Title: Hrc – Histidine rich calcium binding protein in Rattus norvegicus [G3V8S6]

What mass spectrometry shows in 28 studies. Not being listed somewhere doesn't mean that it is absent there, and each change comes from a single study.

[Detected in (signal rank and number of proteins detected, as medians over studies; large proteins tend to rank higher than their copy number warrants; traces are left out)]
* skeletal muscle  #270 of 3400 (1 study)
* right atrium  #370 of 5700 (1 study)
* left atrium  #410 of 5600 (1 study)
* right ventricle  #430 of 5300 (1 study)
* left ventricle  #460 of 5400 (1 study)
* heart  #410 of 4200 (9 studies, middle half 260 to 490)
* heart left ventricle  #600 of 3300 (5 studies, 330 to 1200)
* plantaris muscle  #380 of 1100 (1 study)
* tibialis anterior muscle  #320 of 640 (1 study)
* primitive heart tube  #1900 of 7100 (1 study)
* cardiomyocytes  #1900 of 4000 (1 study)
* cardiomyocyte-neuron co-culture  #1700 of 2500 (1 study)
* atrial cardiomyocytes  #2400 of 4400 (1 study)
* kidney tubules  #4000 of 5900 (1 study)
* lung  #4600 of 7600 (2 studies, 3500 to 5800)

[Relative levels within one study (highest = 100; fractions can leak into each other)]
* skeletal muscle 100, lung 3

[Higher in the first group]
* membrane-enriched fraction of rat L6 myoblast cell line differentiated into myotubes; 1 day of differentiation vs undifferentiated myoblasts: 2.2-fold (n=3)
* membrane-enriched fraction of rat L6 myoblast cell line differentiated into myotubes; 3 days of differentiation vs undifferentiated myoblasts: 3.7-fold (n=3)
* membrane-enriched fraction of rat L6 myoblast cell line differentiated into myotubes; 7-day myotubes vs undifferentiated myoblasts: 9.1-fold (n=3)

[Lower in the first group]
* heart tissue of rats; myocardial infarction vs sham operation, 15 days after operation: 1.5-fold (n=3)
* neonatal rat ventricular myocytes in culture; Tbx18 transduction vs GFP transduction: 1.6-fold (n=5)

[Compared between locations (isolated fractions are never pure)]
* femoral bone tissue of rats; defect callus with scaffold vs contralateral bone, diabetic rats, 21 days: 2.2-fold higher (n=4)
* Rattus norvegicus; leg muscle vs kidney: quantified only in leg muscle (n=4)

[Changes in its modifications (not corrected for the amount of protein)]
* S495 phosphorylation (G3V8S6): differentiated rat L6 myotubes; hyperosmotic stress vs untreated: 1.9-fold higher (n=3)
* S538 phosphorylation (G3V8S6): differentiated rat L6 myotubes; hyperosmotic stress vs untreated: 1.7-fold higher (n=3)
* S601 phosphorylation (G3V8S6): differentiated rat L6 myotubes; hyperosmotic stress vs untreated: 1.8-fold higher (n=3)
* S83 phosphorylation (G3V8S6): differentiated rat L6 myotubes; hyperosmotic stress vs untreated: 1.7-fold higher (n=3)